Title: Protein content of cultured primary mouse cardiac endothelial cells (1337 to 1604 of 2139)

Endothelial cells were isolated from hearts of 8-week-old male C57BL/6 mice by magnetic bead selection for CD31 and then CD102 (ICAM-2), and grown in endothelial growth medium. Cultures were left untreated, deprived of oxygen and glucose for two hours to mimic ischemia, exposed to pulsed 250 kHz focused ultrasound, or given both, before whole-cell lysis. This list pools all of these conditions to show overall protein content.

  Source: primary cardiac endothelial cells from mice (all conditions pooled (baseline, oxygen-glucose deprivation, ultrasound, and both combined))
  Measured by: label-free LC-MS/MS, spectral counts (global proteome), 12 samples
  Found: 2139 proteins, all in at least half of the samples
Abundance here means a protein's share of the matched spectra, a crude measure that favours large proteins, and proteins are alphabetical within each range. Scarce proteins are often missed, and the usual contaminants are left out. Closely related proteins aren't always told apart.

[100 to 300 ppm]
  Abcd3
  Ablim1
  Acsl5
  Acta2
  Aifm1
  Aldh9a1
  Ankrd13a
  Anp32b
  Aplp2
  Arhgap31
  Arhgef12
  Asah1
  Asl
  Atp6v1d
  Bcap29
  Cep170
  Clpx
  Csnk1a1
  Ctnnbl1
  Ctsz
  Dcakd
  Dcxr
  Dek
  Eogt
  Ermp1
  Fau
  Fbln1
  Fkbp2
  Flot2
  Fnbp1
  Gid8
  Gldc
  Glod4
  Glrx5
  Gpx7
  Gpx8
  Grb10
  Gtf2i
  Gyg1
  Hectd1
  Hexa
  Hmox1
  Idh3g
  Igbp1
  Ipo11
  Itpr1
  Kgd4
  Kpna1
  Lgmn
  Mapkapk2
  Mavs
  Memo1
  Microfibrillar-associated protein 1 (MFAP1_MOUSE)
  Myo6
  Naxd
  Ndufb4
  Nek7
  Nexn
  Pdcd10
  Phldb2
  Piezo1
  Pir
  Pitrm1
  Poglut1
  Ppa2
  Prcp
  Prpf38b
  Psma3
  Psmd13
  UPF0729 protein C18orf32 homolog (Q91WE4)
  Qdpr
  Rasip1
  Rdh11
  Rnf20
  Rnmt
  S100a6
  Sar1b
  Sdf2l1
  Sfxn1
  Shc1
  Smarca4
  Snrpa
  Spart
  Specc1
  Srrm1
  Srsf4
  Stk3
  Strn3
  Syap1
  Tbcb
  Tcof1
  Tnpo2
  Tom1l2
  Tsn
  U2af1
  Ube2m
  Ufd1
  Vmp1
  Washc2

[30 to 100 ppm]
  Acad9
  Acp1
  Akr1e2
  Aldh16a1
  Aldh6a1
  Ampd2
  Appl1
  Aprt
  Arap3
  Arfgap1
  Arfgap3
  Arl8b
  Asns
  Atp13a1
  Atp1b3
  Atp5mg
  Baz1b
  Brox
  Bst1
  Collagen type IV alpha-3-binding protein (C43BP_MOUSE)
  Ca8
  Carm1
  Casp8
  Ccdc6
  Cd47
  Chmp3
  Clip2
  Cmtr1
  Col14a1
  Dbt
  Dhx29
  Dlg1
  Dus3l
  Efhd2
  Eps15l1
  Eps8
  Esam
  Ethe1
  Exoc6b
  Fkbp11
  Fkbp8
  Glyr1
  Gna11
  Golga4
  Gosr1
  Gosr2
  Gps1
  Gtpbp1
  Guk1
  H2-D1
  H2bc18
  Heg1
  Hgs
  Homer3
  Hypk
  Icam2
  Impact
  Ist1
  Jag1
  Jpt1
  Lamc1
  Lbr
  Ldhb
  Lemd3
  Lmcd1
  Lmf2
  Lsm14a
  Lsm4
  Lypla1
  Man1a1
  Map2k4
  Map4k5
  Mapre2
  Mcam
  Mccc1
  Mest
  Metap2
  Micos13
  Micu1
  Mrpl39
  Mrpl51
  Mrrf
  Msi2
  Mta1
  Mtch2
  Naa25
  Ncbp2
  Ndufa5
  Ndufb11
  Ndufv3
  Nherf2
  Nucleolar GTP-binding protein 1 (NOG1_MOUSE)
  Nrp1
  Nt5c3a
  Nub1
  Nup62
  Nup93
  Odr4
  Oga
  Osbp
  Ostf1
  Pex14
  Pfkm
  Pgam5
  Pgm1
  Pgm5
  Plod1
  Plrg1
  Polr2a
  Ppid
  Ppme1
  Ppp1r18
  Prkaa1
  Prkca
  Prpf40a
  Prpf8
  Psma7
  Psmd8
  Psmg1
  Rab5b
  Rab8a
  Rabep2
  Rabgap1
  Ranbp3
  Rbm28
  Reps1
  Rin3
  Rock1
  Rrm1
  S100a4
  Sarnp
  Scpep1
  Sec13
  Sfxn3
  Sgpl1
  Slc25a1
  Slc25a24
  Smu1
  Snrpc
  Snx18
  Soat1
  Sqor
  Stam2
  Ston1
  Stx2
  Surf4
  Synj2bp
  Tbcd
  Tgfb1i1
  Tgm2
  Thyn1
  Timm50
  Tmem165
  Tmx1
  Tor1aip2
  Tpst2
  Tra2a
  Trim16
  Trir
  Trmt112
  Ube2n
  Ube2z
  Ube3a
  Ubxn4
  Vti1a
  Washc4
  Xrn2
  Yipf3
  Zw10